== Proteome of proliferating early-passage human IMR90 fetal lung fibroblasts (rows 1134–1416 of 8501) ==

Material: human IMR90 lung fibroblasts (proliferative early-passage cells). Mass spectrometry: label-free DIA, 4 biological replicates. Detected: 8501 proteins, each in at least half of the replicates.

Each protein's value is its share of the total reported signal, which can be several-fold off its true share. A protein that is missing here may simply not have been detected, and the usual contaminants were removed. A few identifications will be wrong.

gene	protein	amount (%)
RAB21	Ras-related protein Rab-21	0.012
TIA1	Cytotoxic granule associated RNA binding protein TIA1	0.012
GLOD4	Glyoxalase domain-containing protein 4	0.012
COMT	Catechol O-methyltransferase	0.012
NOP56	Nucleolar protein 56	0.012
NUDT21	Cleavage and polyadenylation specificity factor subunit 5	0.012
ZSWIM8	Zinc finger SWIM domain-containing protein 8	0.012
NASP	Nuclear autoantigenic sperm protein	0.012
YKT6	Synaptobrevin homolog YKT6	0.012
LMBRD2	G-protein coupled receptor-associated protein LMBRD2	0.012
EIF4A2	Eukaryotic initiation factor 4A-II	0.012
HSD17B12	Very-long-chain 3-oxoacyl-CoA reductase	0.012
PFKL	ATP-dependent 6-phosphofructokinase, liver type	0.012
MYLK	Myosin light chain kinase, smooth muscle	0.012
COPZ1	Coatomer subunit zeta-1	0.012
DTYMK	Thymidylate kinase	0.012
H0YHG0	DnaJ homolog subfamily C member 14	0.012
PRRC2C	Protein PRRC2C	0.012
TOP2B	DNA topoisomerase 2-beta	0.012
GOLGB1	Golgin subfamily B member 1	0.012
RNF213	E3 ubiquitin-protein ligase RNF213	0.012
SMAP	Small acidic protein	0.012
EBP	3-beta-hydroxysteroid-Delta(8),Delta(7)-isomerase	0.012
PXN	Paxillin	0.012
SNRNP200	U5 small nuclear ribonucleoprotein 200 kDa helicase	0.012
SCAMP3	Secretory carrier-associated membrane protein 3	0.012
PGRMC2	Membrane-associated progesterone receptor component 2	0.012
PLXNB2	Plexin-B2	0.012
PLEKHG2	Pleckstrin homology domain-containing family G member 2	0.012
PITRM1	Presequence protease, mitochondrial	0.012
TSNAX	Translin-associated protein X	0.012
MCM4	DNA replication licensing factor MCM4	0.012
FUBP3	Far upstream element-binding protein 3	0.012
SH3GLB2	Endophilin-B2	0.012
ARL3	ADP-ribosylation factor-like protein 3	0.012
ERLIN2	Erlin-2	0.012
UQCRC1	Cytochrome b-c1 complex subunit 1, mitochondrial	0.012
VPS4B	Vacuolar protein sorting-associated protein 4B	0.012
SLC35B2	Adenosine 3'-phospho 5'-phosphosulfate transporter 1	0.012
CIRBP	Cold-inducible RNA-binding protein	0.012
STAT1	Signal transducer and activator of transcription 1-alpha/beta	0.012
EMP3	Epithelial membrane protein 3	0.012
SAFB2	Scaffold attachment factor B2	0.012
HLA-A	HLA class I histocompatibility antigen, A alpha chain	0.012
GTPBP4	GTP-binding protein 4	0.012
STOML2	Stomatin-like protein 2, mitochondrial	0.012
RALA	Ras-related protein Ral-A	0.011
MAP2K2	Dual specificity mitogen-activated protein kinase kinase 2	0.011
MCM2	DNA replication licensing factor MCM2	0.011
SRPRB	Signal recognition particle receptor subunit beta	0.011
PES1	Pescadillo homolog	0.011
MT-ND1	NADH-ubiquinone oxidoreductase chain 1	0.011
CRYAB	Alpha-crystallin B chain	0.011
CTNND1	Catenin delta-1	0.011
CCAR2	Cell cycle and apoptosis regulator protein 2	0.011
SNX2	Sorting nexin-2	0.011
PDAP1	28 kDa heat- and acid-stable phosphoprotein	0.011
ACSL3	Fatty acid CoA ligase Acsl3	0.011
DDX39A	ATP-dependent RNA helicase DDX39A	0.011
GMFB	Glia maturation factor beta	0.011
SF3A3	Splicing factor 3A subunit 3	0.011
SF3A1	Splicing factor 3A subunit 1	0.011
CLTA	Clathrin light chain A	0.011
SDHA	Succinate dehydrogenase [ubiquinone] flavoprotein subunit, mitochondrial	0.011
ATP6V0D1	V-type proton ATPase subunit d 1	0.011
ANXA7	Annexin A7	0.011
ETFB	Electron transfer flavoprotein subunit beta	0.011
BRIX1	Ribosome biogenesis protein BRX1 homolog	0.011
MAGED2	Melanoma-associated antigen D2	0.011
PEA15	Astrocytic phosphoprotein PEA-15	0.011
SNRPA1	U2 small nuclear ribonucleoprotein A'	0.011
UBA2	SUMO-activating enzyme subunit 2	0.011
HECW2	E3 ubiquitin-protein ligase HECW2	0.011
GNAQ	Guanine nucleotide-binding protein G(q) subunit alpha	0.011
MYH10	Myosin-10	0.011
STT3B	Dolichyl-diphosphooligosaccharide--protein glycosyltransferase subunit STT3B	0.011
XPNPEP1	Xaa-Pro aminopeptidase 1	0.011
UGGT1	UDP-glucose:glycoprotein glucosyltransferase 1	0.011
TBCA	Tubulin-specific chaperone A	0.011
ADSS2	Adenylosuccinate synthetase isozyme 2	0.011
ALDH7A1	Alpha-aminoadipic semialdehyde dehydrogenase	0.011
PGLS	6-phosphogluconolactonase	0.011
SMC3	Structural maintenance of chromosomes protein 3	0.011
PSMB9	Proteasome subunit beta type-9	0.011
EDC4	Enhancer of mRNA-decapping protein 4	0.011
PCYOX1	Prenylcysteine oxidase 1	0.011
LPP	Lipoma-preferred partner	0.011
PSME1	Proteasome activator complex subunit 1	0.011
P3H2	Prolyl 3-hydroxylase 2	0.011
IGF2BP2	Insulin-like growth factor 2 mRNA-binding protein 2	0.011
ACOT9	Acyl-coenzyme A thioesterase 9, mitochondrial	0.011
GBE1	1,4-alpha-glucan-branching enzyme	0.011
DIDO1	Death-inducer obliterator 1	0.011
KLC1	Kinesin light chain 1	0.011
AKR1A1	Aldo-keto reductase family 1 member A1	0.011
RO60	RNA-binding protein RO60	0.011
NSUN2	RNA cytosine C(5)-methyltransferase NSUN2	0.011
AIMP2	Aminoacyl tRNA synthase complex-interacting multifunctional protein 2	0.011
GBF1	Golgi-specific brefeldin A-resistance guanine nucleotide exchange factor 1	0.011
NDUFS2	NADH dehydrogenase [ubiquinone] iron-sulfur protein 2, mitochondrial	0.011
ERP44	Endoplasmic reticulum resident protein 44	0.011
E5RI56	S-phase kinase-associated protein 1	0.011
COG8	Conserved oligomeric Golgi complex subunit 8	0.011
PPP1R12A	Protein phosphatase 1 regulatory subunit 12A	0.011
SIPA1	Signal-induced proliferation-associated protein 1	0.011
BLVRA	Biliverdin reductase A	0.011
BAX	Apoptosis regulator BAX	0.011
COPE	Coatomer subunit epsilon	0.011
DOCK7	Dedicator of cytokinesis protein 7	0.011
SNX18	Sorting nexin-18	0.011
CNTNAP1	Contactin-associated protein 1	0.011
CRYZ	Quinone oxidoreductase	0.011
UPF1	Regulator of nonsense transcripts 1	0.011
NDUFS3	NADH dehydrogenase [ubiquinone] iron-sulfur protein 3, mitochondrial	0.011
TRHDE	Thyrotropin-releasing hormone-degrading ectoenzyme	0.011
DCTN5	Dynactin subunit 5	0.011
CYFIP1	Cytoplasmic FMR1-interacting protein 1	0.011
AHCYL1	S-adenosylhomocysteine hydrolase-like protein 1	0.011
DYNC1LI1	Cytoplasmic dynein 1 light intermediate chain 1	0.011
STXBP1	Syntaxin-binding protein 1	0.011
RAB4A	Ras-related protein Rab-4A	0.011
POR	NADPH--cytochrome P450 reductase	0.011
GFM1	Elongation factor G, mitochondrial	0.011
RNPEP	Aminopeptidase B	0.011
ARL8B	ADP-ribosylation factor-like protein 8B	0.011
MAPK8	Mitogen-activated protein kinase 8	0.01
NMT1	Glycylpeptide N-tetradecanoyltransferase 1	0.01
NDUFS1	NADH-ubiquinone oxidoreductase 75 kDa subunit, mitochondrial	0.01
DHX38	Pre-mRNA-splicing factor ATP-dependent RNA helicase PRP16	0.01
ENG	Endoglin	0.01
DDT	D-dopachrome decarboxylase	0.01
ACO2	Aconitate hydratase, mitochondrial	0.01
HMGB3	High mobility group protein B3	0.01
MYO1B	Unconventional myosin-Ib	0.01
KPNA6	Importin subunit alpha-7	0.01
RPA1	Replication protein A 70 kDa DNA-binding subunit	0.01
PPP3CA	Protein phosphatase 3 catalytic subunit alpha	0.01
OSBP	Oxysterol-binding protein 1	0.01
ECI1	Enoyl-CoA delta isomerase 1, mitochondrial	0.01
SPCS2	Signal peptidase complex subunit 2	0.01
NOMO1	BOS complex subunit NOMO1	0.01
HNRNPH2	Heterogeneous nuclear ribonucleoprotein H2	0.01
DNAJB11	DnaJ homolog subfamily B member 11	0.01
UBE2M	NEDD8-conjugating enzyme Ubc12	0.01
UHRF1	E3 ubiquitin-protein ligase UHRF	0.01
GLCE	D-glucuronyl C5-epimerase	0.01
EDF1	Endothelial differentiation-related factor 1	0.01
CRIM1	Cysteine-rich motor neuron 1 protein	0.01
YIF1B	Protein YIF1B	0.01
CAD	Multifunctional protein CAD	0.01
ADPRS	ADP-ribosylhydrolase ARH3	0.01
UCK2	Uridine-cytidine kinase 2	0.01
ASNS	Asparagine synthetase [glutamine-hydrolyzing]	0.01
UBL4A	Ubiquitin-like protein 4A	0.01
GPS1	COP9 signalosome complex subunit 1	0.01
TMX1	Thioredoxin-related transmembrane protein 1	0.01
METAP2	Methionine aminopeptidase 2	0.01
PACSIN2	Protein kinase C and casein kinase substrate in neurons protein 2	0.01
DDX23	Probable ATP-dependent RNA helicase DDX23	0.01
SRSF9	Serine/arginine-rich splicing factor 9	0.01
FLII	Protein flightless-1 homolog	0.01
BASP1	Brain acid soluble protein 1	0.01
KPNA1	Importin subunit alpha-5	0.01
VPS25	Vacuolar protein-sorting-associated protein 25	0.01
ADAR	Double-stranded RNA-specific adenosine deaminase	0.01
ATP5PD	ATP synthase peripheral stalk subunit d, mitochondrial	0.01
POLA1	DNA polymerase alpha catalytic subunit	0.01
GNPAT	Dihydroxyacetone phosphate acyltransferase	0.01
ELOC	Elongin-C	0.01
CDK1	Cyclin-dependent kinase 1	0.01
ATP5F1E/ATP5F1EP2	ATP synthase F(1) complex subunit epsilon, mitochondrial	0.01
AP3D1	AP-3 complex subunit delta-1	0.01
PTPA	Serine/threonine-protein phosphatase 2A activator	0.01
TOMM40	Mitochondrial import receptor subunit TOM40 homolog	0.01
SUPT16H	FACT complex subunit SPT16	0.01
EIF3J	Eukaryotic translation initiation factor 3 subunit J	0.01
CTSA	Lysosomal protective protein	0.01
GPX7	Glutathione peroxidase 7	0.01
CNDP2	Cytosolic non-specific dipeptidase	0.01
ZNF207	BUB3-interacting and GLEBS motif-containing protein ZNF207	0.0099
AP3B1	AP-3 complex subunit beta-1	0.0099
RBM8A	RNA-binding protein 8A	0.0099
MARCKSL1	MARCKS-related protein	0.0099
CRK	Adapter molecule crk	0.0099
GLG1	Golgi apparatus protein 1	0.0099
BLMH	Bleomycin hydrolase	0.0099
EPHX1	Epoxide hydrolase 1	0.0098
SLC25A11	Mitochondrial 2-oxoglutarate/malate carrier protein	0.0098
PPP1R7	Protein phosphatase 1 regulatory subunit 7	0.0098
SNX12	Sorting nexin-12	0.0098
MRE11	Double-strand break repair protein MRE11	0.0098
ATP6V0C	V-type proton ATPase 16 kDa proteolipid subunit c	0.0098
UFD1	Ubiquitin recognition factor in ER-associated degradation protein 1	0.0098
APRT	Adenine phosphoribosyltransferase	0.0098
ASL	Argininosuccinate lyase	0.0098
SRPRA	Signal recognition particle receptor subunit alpha	0.0098
GNPDA1	Glucosamine-6-phosphate deaminase 1	0.0098
LARS1	Leucine--tRNA ligase, cytoplasmic	0.0098
THOP1	Thimet oligopeptidase	0.0098
NCKAP1	Nck-associated protein 1	0.0098
CSNK2A2	Casein kinase II subunit alpha'	0.0098
DERL1	Derlin-1	0.0097
NUP107	Nuclear pore complex protein Nup107	0.0097
MTHFD2	Bifunctional methylenetetrahydrofolate dehydrogenase/cyclohydrolase, mitochondrial	0.0097
UBE2K	Ubiquitin-conjugating enzyme E2 K	0.0097
NCBP2	Nuclear cap-binding protein subunit 2	0.0097
SUCLG1	Succinate--CoA ligase [ADP/GDP-forming] subunit alpha, mitochondrial	0.0097
GGH	Gamma-glutamyl hydrolase	0.0097
CDV3	Protein CDV3 homolog	0.0096
TRMT1	tRNA (guanine(26)-N(2))-dimethyltransferase	0.0096
UBFD1	Ubiquitin domain-containing protein UBFD1	0.0096
SH3PXD2B	SH3 and PX domain-containing protein 2B	0.0096
GRSF1	G-rich sequence factor 1	0.0096
CAP2	Adenylyl cyclase-associated protein 2	0.0096
PRKRA	Interferon-inducible double-stranded RNA-dependent protein kinase activator A	0.0096
PPIC	Peptidyl-prolyl cis-trans isomerase C	0.0096
CEP290	Centrosomal protein of 290 kDa	0.0096
PDHB	Pyruvate dehydrogenase E1 component subunit beta, mitochondrial	0.0096
ANP32E	Acidic leucine-rich nuclear phosphoprotein 32 family member E	0.0096
IDH3A	Isocitrate dehydrogenase [NAD] subunit alpha, mitochondrial	0.0096
NDUFA13	NADH dehydrogenase [ubiquinone] 1 alpha subcomplex subunit 13	0.0096
SNRPC	U1 small nuclear ribonucleoprotein C	0.0096
UFM1	Ubiquitin-fold modifier 1	0.0096
CTTNBP2NL	CTTNBP2 N-terminal-like protein	0.0096
NUP155	Nuclear pore complex protein Nup155	0.0095
GORASP2	Golgi reassembly-stacking protein 2	0.0095
RHEB	GTP-binding protein Rheb	0.0095
GRPEL1	GrpE protein homolog 1, mitochondrial	0.0095
GSS	Glutathione synthetase	0.0095
RPF2	Ribosome production factor 2 homolog	0.0095
NRDC	Nardilysin	0.0095
DNAJC8	DnaJ homolog subfamily C member 8	0.0095
PPME1	Protein phosphatase methylesterase 1	0.0095
ATP5ME	ATP synthase F(0) complex subunit e, mitochondrial	0.0094
MACF1	Microtubule actin crosslinking factor 1	0.0094
CPD	Carboxypeptidase D	0.0094
TJP2	Tight junction protein 2	0.0094
MSH6	DNA mismatch repair protein Msh6	0.0094
GNPNAT1	Glucosamine 6-phosphate N-acetyltransferase	0.0094
MOB1B	MOB kinase activator 1B	0.0094
MAP7D1	MAP7 domain-containing protein 1	0.0094
IVD	Isovaleryl-CoA dehydrogenase, mitochondrial	0.0094
MTA2	Metastasis-associated protein MTA2	0.0094
FBXO22	F-box only protein 22	0.0094
ALDH1B1	Aldehyde dehydrogenase X, mitochondrial	0.0094
STAT3	Signal transducer and activator of transcription 3	0.0093
NUDT5	ADP-sugar pyrophosphatase	0.0093
NCLN	BOS complex subunit NCLN	0.0093
DPP3	Dipeptidyl peptidase 3	0.0093
LZTS2	Leucine zipper putative tumor suppressor 2	0.0093
SMARCA5	SWI/SNF-related matrix-associated actin-dependent regulator of chromatin subfamily A member 5	0.0093
SEC24C	Protein transport protein Sec24C	0.0093
ARL6IP1	ADP-ribosylation factor-like protein 6-interacting protein 1	0.0093
COX5A	Cytochrome c oxidase subunit 5A, mitochondrial	0.0093
WASHC5	WASH complex subunit 5	0.0093
UBE4B	Ubiquitin conjugation factor E4 B	0.0093
MAP2K1	Dual specificity mitogen-activated protein kinase kinase 1	0.0093
SAR1B	small monomeric GTPase	0.0093
DLAT	Dihydrolipoyllysine-residue acetyltransferase component of pyruvate dehydrogenase complex, mitochondrial	0.0092
SRRM1	Serine/arginine repetitive matrix protein 1	0.0092
SMC4	Structural maintenance of chromosomes protein 4	0.0092
TIMM50	Mitochondrial import inner membrane translocase subunit TIM50	0.0092
PALM2AKAP2	PALM2-AKAP2 fusion protein	0.0092
RABEP2	Rab GTPase-binding effector protein 2	0.0092
GOT1	Aspartate aminotransferase, cytoplasmic	0.0092
DNM1L	Dynamin-1-like protein	0.0092
MOGS	Mannosyl-oligosaccharide glucosidase	0.0092
PLOD2	Procollagen-lysine,2-oxoglutarate 5-dioxygenase 2	0.0092
PRKAR2A	cAMP-dependent protein kinase type II-alpha regulatory subunit	0.0092
NAA50	N-alpha-acetyltransferase 50	0.0092
CLPTM1	Putative lipid scramblase CLPTM1	0.0092
CHMP2A	Charged multivesicular body protein 2a	0.0091
PLPP3	Phospholipid phosphatase 3	0.0091
MSH2	DNA mismatch repair protein Msh2	0.0091
NOLC1	Nucleolar and coiled-body phosphoprotein 1	0.0091
BAG2	BAG family molecular chaperone regulator 2	0.0091
MESD	LRP chaperone MESD	0.0091
S100A16	Protein S100-A16	0.0091
SYMPK	Symplekin	0.0091
PHF5A	PHD finger-like domain-containing protein 5A	0.0091
UQCRFS1	Cytochrome b-c1 complex subunit Rieske, mitochondrial	0.0091
RBM27	RNA-binding protein 27	0.0091
DAB2	Disabled homolog 2	0.0091